## Ccny – Cyclin-Y, Mus musculus

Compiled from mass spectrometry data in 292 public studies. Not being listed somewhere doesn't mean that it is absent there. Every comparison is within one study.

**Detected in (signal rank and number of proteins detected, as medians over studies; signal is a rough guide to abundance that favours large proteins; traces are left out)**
• dentate gyrus | #780 of 4700 (1 study)
• lung fibroblasts | #1700 of 7100 (1 study)
• intestinal crypts | #1500 of 4100 (1 study)
• spinal cord stem cell cultures | #2100 of 7700 (1 study)
• sciatic nerve | #2000 of 6700 (4 studies, 1900 to 2600)
• striatum | #2000 of 5700 (7 studies, 1500 to 3300)
• mixed forebrain culture | #1600 of 3300 (1 study)
• brain endothelial cells | #2000 of 5500 (3 studies, 740 to 2700)
• hippocampus | #1900 of 4500 (31 studies, middle half 1700 to 2500)
• prefrontal cortex | #2100 of 5600 (4 studies, 1600 to 4500)
• glomerulus | #1900 of 4200 (3 studies, 1700 to 4200)
• cerebral cortex | #2000 of 5000 (13 studies, middle half 1800 to 2400)
• femur | #2300 of 6200 (1 study)
• brain | #2300 of 5700 (36 studies, middle half 1900 to 3000)
• nucleus accumbens | #2200 of 5400 (1 study)
• spermatocytes | #2600 of 7000 (1 study)
• frontal cortex | #2300 of 5400 (2 studies, 1600 to 2900)
• mast cells | #2500 of 6600 (1 study)
• primary neurons | #3000 of 9200 (1 study)
• thalamus | #2900 of 8800 (1 study)
• aortic root | #1600 of 2400 (1 study)
• corpus callosum | #2300 of 5100 (2 studies, 2100 to 2500)
• hypothalamus | #2600 of 6600 (4 studies, 1600 to 3000)
• cerebellum | #2600 of 6600 (5 studies, 2100 to 3600)
• soleus muscle | #2300 of 5000 (3 studies, 1900 to 2900)
• circle of Willis | #2100 of 4000 (1 study)
• hippocampal neurons | #2900 of 7300 (2 studies, 2000 to 3800)
• cultured microglia | #2800 of 7000 (1 study)
• cortical neurons | #2300 of 4700 (2 studies, 1700 to 3000)
• gonadal white adipocytes | #3000 of 7600 (1 study)
• lymph node T cells | #2900 of 7000 (1 study)
• pelvis | #2700 of 6100 (1 study)
• dentate gyrus granule cell layer | #2100 of 3700 (1 study)
• aorta | #2300 of 4200 (2 studies, 1800 to 2800)
• forearm bone | #2800 of 6400 (1 study)
• cortex | #2600 of 5400 (2 studies, 1800 to 3500)
• immortalized bone marrow-derived macrophages | #2800 of 5700 (2 studies, 2100 to 3400)
• glomeruli | #3600 of 9700 (1 study)
• epididymal white adipose tissue | #3000 of 6700 (2 studies, 2500 to 3500)
• subcutaneous adipose tissue | #3400 of 8700 (1 study)
• pancreatic islets | #3400 of 8500 (2 studies, 3000 to 3800)
• brown adipose tissue | #2900 of 6000 (4 studies, 2600 to 4100)
• hippocampal CA pyramidal cell layer | #2300 of 3800 (1 study)
• kidney glomerulus | #3500 of 8800 (1 study)
• lung | #3200 of 7400 (8 studies, middle half 3000 to 3300)
• kidney tubules | #2900 of 6100 (2 studies, 2700 to 3100)
• olfactory bulb | #2700 of 5200 (2 studies, 2300 to 3100)
• lens | #2100 of 3200 (1 study)
• astrocytes | #3100 of 6800 (2 studies, 2300 to 4000)
• heart | #2900 of 5900 (7 studies, 2700 to 3700)
• bEnd.3 cells | #2900 of 5600 (1 study)
• kidney | #3000 of 5900 (16 studies, middle half 2900 to 3600)
• mIMCD3 cells | #2900 of 5400 (1 study)
• cultured hippocampal neurons | #2600 of 4400 (1 study)
• dorsal root ganglion | #3500 of 7900 (3 studies, 2100 to 4300)
• thoracic aorta | #3600 of 7900 (1 study)
• visceral adipose tissue | #3800 of 8700 (1 study)
• liver-recruited macrophages | #2800 of 4600 (1 study)
• activated CD4+ T cells | #2900 of 4800 (1 study)
• podocytes | #3600 of 7400 (1 study)
• heart left ventricle | #3000 of 5100 (2 studies, 2800 to 3200)
• gonadal adipose tissue | #3400 of 6400 (1 study)
• liver sinusoidal endothelial cells | #3400 of 6500 (1 study)
• testis | #3700 of 7800 (4 studies, 2800 to 4900)
• embryonic cerebral cortex | #3300 of 6200 (2 studies)
• fibroblasts | #3800 of 7900 (1 study)
• cardiomyocytes | #3300 of 5800 (2 studies, 3200 to 3400)
• round spermatids | #3400 of 6100 (2 studies, 3300 to 3400)
• embryo head | #3700 of 7400 (1 study)
• spermatogonia | #3400 of 5900 (2 studies, 3200 to 3500)
• C2C12 cells | #3800 of 7200 (1 study)
• pancreatic cancer cells | #3800 of 7100 (1 study)
• paw skin | #3700 of 6900 (2 studies, 3600 to 3900)
• skeletal muscle | #3900 of 7500 (2 studies)
• calvarial osteoblasts | #3200 of 4800 (1 study)
• pericytes | #3300 of 5000 (1 study)
• subcutaneous white adipose tissue | #3600 of 6100 (3 studies, 3400 to 4500)
• left ventricle | #3300 of 5100 (2 studies, 3200 to 3400)
• spinal cord macrophages | #4300 of 8400 (1 study)
• peritoneal macrophages | #3900 of 6800 (1 study)
• right ventricle | #3300 of 4900 (1 study)
• Th17 cells | #3700 of 6000 (1 study)
• liver | #3800 of 6500 (26 studies, middle half 3300 to 4300)
• bone marrow-derived macrophages | #3800 of 6300 (4 studies, 2700 to 4200)
• spleen | #4300 of 7900 (4 studies, 3600 to 5200)
• BV-2 cells | #4300 of 8100 (1 study)
• retina | #3700 of 5900 (4 studies, 3300 to 4000)
• IMG microglial cells | #4200 of 7700 (2 studies, 3400 to 5100)
• muscle stem cells | #3700 of 5900 (2 studies, 2800 to 4700)
• immortalized macrophages | #3400 of 4900 (1 study)
• microglia | #4100 of 6800 (4 studies, 3000 to 5700)
• forebrain | #4300 of 7600 (1 study)
• stomach | #4400 of 7700 (3 studies, 4300 to 5100)
• adipose tissue | #4100 of 6500 (1 study)
• bone marrow inflammatory monocytes | #4100 of 6700 (1 study)
• embryonic fibroblasts | #4400 of 7600 (6 studies, 3500 to 5900)
• pancreas | #4400 of 7400 (2 studies, 4000 to 4900)
• small intestine | #4300 of 6900 (1 study)
• blood myeloid cells | #4000 of 6000 (1 study)
• J774A.1 cells | #4000 of 5900 (1 study)
• large intestine | #4500 of 7300 (1 study)
• bone marrow | #4600 of 7600 (2 studies, 4300 to 4900)
• colon | #5000 of 8800 (3 studies, 4200 to 6200)
• CD8+ T cells | #4400 of 7000 (4 studies, 3400 to 4500)
• RAW264.7 cells | #4200 of 6200 (1 study)
• B cells | #4600 of 7500 (1 study)
• cardiac outflow tract | #4200 of 6200 (1 study)
• ovary | #4500 of 6900 (2 studies, 4100 to 4900)
• colon epithelial cells | #4900 of 7700 (1 study)
• somites | #5000 of 7500 (1 study)
• Th2 cells | #4900 of 7200 (1 study)
• B16-F10 cells | #5100 of 7400 (1 study)
• anterior presomitic mesoderm | #5200 of 7500 (1 study)
• Hepa 1-6 cells | #5400 of 7800 (1 study)
• hepatoma cells | #6000 of 8600 (1 study)

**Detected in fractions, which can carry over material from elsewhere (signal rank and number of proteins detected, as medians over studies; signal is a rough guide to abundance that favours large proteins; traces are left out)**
• brain, extracellular vesicles | #680 of 3700 (1 study)
• dermal microvascular endothelial cells, extracellular vesicles | #650 of 3300 (1 study)
• T-cell blasts, T-cell immunological synaptosomes | #660 of 3300 (1 study)
• brain, membranes | #830 of 4100 (2 studies, 680 to 980)
• hippocampus, synaptosomes | #1200 of 8100 (1 study)
• striatum, synaptosomes | #1200 of 7800 (1 study)
• brain microvessels, microvascular fragments | #1400 of 9100 (1 study)
• cerebral cortex, synaptosomes | #1300 of 6400 (2 studies, 1300 to 1400)
• brain and spinal cord, myelin | #1200 of 4400 (1 study)
• cerebral cortex, synaptoneurosomes | #1900 of 8600 (1 study)
• bone marrow, membranes | #2100 of 8900 (1 study)
• hippocampus, cytosol | #2200 of 7800 (1 study)
• cerebral cortex, cytosol | #2300 of 8200 (1 study)

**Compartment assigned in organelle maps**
• plasma membrane | liver, E14TG2a cells

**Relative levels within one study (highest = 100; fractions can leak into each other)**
• cultured microglia 100, BV-2 cells 40, microglia 11
• brain 100, kidney 64, liver 56
• brain 100, lung 62, gonadal adipose tissue 40, small intestine 36, down to liver 22
• sciatic nerve 100, dorsal spinal cord 72, dorsal root ganglion 41, paw skin 32
• fractions of 4T1 cells: small extracellular vesicles 100, large extracellular vesicles 74, motile vesicles 66, blebbisomes 53, down to 2800 g pellet 29

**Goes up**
• 4 weeks vs 1 week of age, in brain of C57BL/6J mice: 2.2-fold (n=9)
• interferon gamma vs untreated, in cultured Kras-driven mouse cancer cells (PMXS vector control line): 1.3-fold (n=3)
• Elp3 knockout vs control, both with 50 nM rapamycin, in mouse EPP2 pancreatic cancer cells with doxycycline-induced Cas9: 1.9-fold (n=5)
• anoxia vs normoxia, both in soft collagen matrix, in NIH 3T3 mouse fibroblasts embedded in 3D collagen type I matrices: 2.3-fold (n=3)
• anoxia vs normoxia, both in stiff collagen matrix, in NIH 3T3 mouse fibroblasts embedded in 3D collagen type I matrices: 2.6-fold (n=3)
• 24 h 2D culture of primary hepatocytes vs whole liver, in primary hepatocytes isolated from liver of adult male C57BL/6NTac mice and 2D-cultured vs liver of adult male C57BL/6NTac mice: 6.3-fold (n=8)
• IFN-γ activation vs resting, in phagosomes isolated from RAW264.7 mouse macrophages: 2-fold (n=3)
• early diplotene vs late pachytene spermatocytes, in sorted male germ cells from mouse testis: 1.6-fold (n=3)
• hypoxia vs normoxia, wild type, in murine T cells: 2.3-fold (n=4)

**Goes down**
• anti-IgM (40 h) vs naive, in B cells purified from lymph nodes of adult C57BL/6 mice: 2-fold (n=3)
• anti-IgM + anti-CD40 (40 h) vs naive, in B cells purified from lymph nodes of adult C57BL/6 mice: 2.3-fold (n=3)
• anti-IgM + anti-CD40 + IL-4 (40 h) vs naive, in B cells purified from lymph nodes of adult C57BL/6 mice: 2-fold (n=3)
• insulin glargine vs vehicle, in Atm knockout, in cerebellum of adult mice: 1.9-fold (n=3)
• DSS colitis day 10 vs healthy, in decellularized extracellular matrix of colon from mice: 2.7-fold (n=5)
• DSS colitis day 38 vs healthy, in decellularized extracellular matrix of colon from mice: 2.9-fold (n=5)
• DSS colitis day 80 vs healthy, in decellularized extracellular matrix of colon from mice: 3.1-fold (n=5)
• 48 h of epiblast-like cell induction vs untreated, in mouse embryonic stem cells (E14TG2a) differentiated towards epiblast-like cells: 1.7-fold (n=4)
• 72 h of epiblast-like cell induction vs untreated, in mouse embryonic stem cells (E14TG2a) differentiated towards epiblast-like cells: 1.8-fold (n=4)
• medium from Atg7 knockout adipocytes vs medium from wild type adipocytes, both on high-fat diet, in medium conditioned for 24 h by gonadal white adipose tissue adipocytes from high-fat-diet-fed mice: 1.7-fold (n=4)
• Pam3CSK4 priming then transfected Kdo2-lipid A vs untreated, in immortalized bone-marrow-derived macrophages from mice: quantified only in Untreated (n=3)
• Pam3CSK4 priming then transfected lipid IVa vs untreated, in immortalized bone-marrow-derived macrophages from mice: quantified only in Untreated (n=3)
• LPS (24 h) vs untreated, in immortalized mouse macrophages (wild type): 3.1-fold (n=3)
• LPS (6 h) vs untreated, in MARCKS knockout cells, in immortalized mouse macrophages with CRISPR MARCKS knockout: 2.7-fold (n=3)
• LPS (24 h) vs untreated, in MARCKS knockout cells, in immortalized mouse macrophages with CRISPR MARCKS knockout: 5.8-fold (n=3)
• Neisseria OMVs (50 µg/mL, 24 h) vs PBS, in mouse macrophages in culture: 1.5-fold (n=3)
• IgE and IL-33 vs untreated, in cultured primary mouse mast cells: 1.6-fold (n=4)
• IL-4 and IL-33 vs untreated, in cultured primary mouse mast cells: 1.8-fold (n=4)
• IgE, IL-4 and IL-33 vs untreated, in cultured primary mouse mast cells: 2-fold (n=4)
• low arginine vs normal arginine medium, both with GCN2iB, in mouse MBEC4 brain microvascular endothelial cells: 1.8-fold (n=3)

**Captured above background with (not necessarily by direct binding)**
• FZD4-BioID pull-down vs GFP-BioID pull-down, in streptavidin pull-downs of V5-FZD4-BioID from mouse bEnd.3 brain endothelial cells vs streptavidin pull-downs of GFP-BioID from mouse bEnd.3 brain endothelial cells: quantified only in FZD4 bait (n=2)
• hydroxylamine-treated vs no-hydroxylamine control, untreated cells, in acyl-biotin exchange pull-downs from immortalized mouse bone marrow-derived macrophages: quantified only in untreated HA+ (n=3)
• hydroxylamine-treated vs no-hydroxylamine control, LPS-stimulated cells, in acyl-biotin exchange pull-downs from immortalized mouse bone marrow-derived macrophages: quantified only in LPS HA+ (n=3)

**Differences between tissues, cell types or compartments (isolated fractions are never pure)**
• cerebellum vs hippocampus, males, in Mus musculus synaptic membranes: 1.7-fold lower (n=4)
• cerebellum vs frontal cortex, in Mus musculus: 1.6-fold lower (n=8)
• dorsal spinal cord vs dorsal root ganglia, in Mus musculus: 1.8-fold higher (n=6)
• kidney vs brain, in Mus musculus: 1.6-fold lower (n=2)
• liver vs brain, in Mus musculus: 1.8-fold lower (n=2)
• lung vs liver, ZT7, in Mus musculus nuclear extract: 3.4-fold higher (n=3)
• lung vs liver, ZT10, in Mus musculus nuclear extract: 4.1-fold higher (n=3)
• TIS vs parental cell lysate, in Mus musculus T-cell blasts: 29-fold higher (n=3)
• exosomes vs parental cell lysate, in Mus musculus T-cell blasts: 3.4-fold higher (n=3)
• TIS vs parental cell lysate, in Mus musculus T-cell blasts: 16-fold higher (n=3)
• exosomes vs parental cell lysate, in Mus musculus T-cell blasts: 11-fold higher (n=3)

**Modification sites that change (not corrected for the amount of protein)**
• S100 phosphorylation (Q8BGU5): 32 °C vs 37 °C, both in 350 mOsm/l medium, in quiescent primary lung fibroblasts from mice, grown to confluence in culture: 1.5-fold lower (n=2)
• S25 phosphorylation (Q8BGU5): day 3 vs day 1 after plating, Erk1 R84H, in mouse NIH3T3 cell clones stably expressing human Erk1: 2.5-fold lower (n=3)
• S25 phosphorylation (Q8BGU5): norepinephrine (30 min) vs untreated, in isolated pancreatic islets of mice: 1.4-fold lower (n=3)
• S324 phosphorylation (Q8BGU5): ruxolitinib and EPO vs EPO alone, wild-type JAK2, in mouse Ba/F3 pro-B cells expressing JAK2: 2.5-fold lower (n=4)
• S326 phosphorylation (Q8BGU5): 72 h of epiblast-like cell induction vs untreated, in mouse embryonic stem cells (E14TG2a) differentiated towards epiblast-like cells: 2.2-fold lower (n=4)
• S326 phosphorylation (Q8BGU5): ErbB2 knock-in with ERRα knockout vs wild type, in hearts of 15-week-old male FVB mice: 2.5-fold higher (n=5)
• S326 phosphorylation (Q8BGU5): Fgfr2 lacking exon 18 overexpression vs GFP, in mouse NMuMG mammary epithelial cells stably expressing the indicated construct: 1.7-fold higher (n=4)
• S66 phosphorylation (Q8BGU5): ruxolitinib and EPO vs EPO alone, wild-type JAK2, in mouse Ba/F3 pro-B cells expressing JAK2: 1.8-fold lower (n=4)
• S66 phosphorylation (Q8BGU5): TrkC D240A;D242A knock-in vs wild type, in cortex of 4-6 week-old mice: 1.6-fold higher (n=4)
• S66 phosphorylation (Q8BGU5): TrkC D240A;D242A knock-in vs wild type, in hippocampus of 4-week-old mice: 1.6-fold higher (n=4)
• S66 phosphorylation (Q8BGU5): day 3 vs day 1 after plating, Erk1 R84H, in mouse NIH3T3 cell clones stably expressing human Erk1: 5.3-fold lower (n=3)
• S66 phosphorylation (Q8BGU5): BVD-523 vs no inhibitor, Erk1 R84S, day 3, in mouse NIH3T3 cell clones stably expressing human Erk1: 3.5-fold lower (n=3)
• S66+S73 phosphorylation (Q8BGU5): TrkC D240A;D242A knock-in vs wild type, in hippocampus of 4-week-old mice: 1.5-fold higher (n=4)
• S73 phosphorylation (Q8BGU5): TrkC D240A;D242A knock-in vs wild type, in cortex of 4-6 week-old mice: 1.6-fold lower (n=4)
• T75 phosphorylation (Q8BGU5): high KCl (56 mM, 5 min) vs low KCl (5.6 mM, 5 min), in cultured hippocampal neurons from mouse embryos (DIV21): 1.5-fold lower (n=4)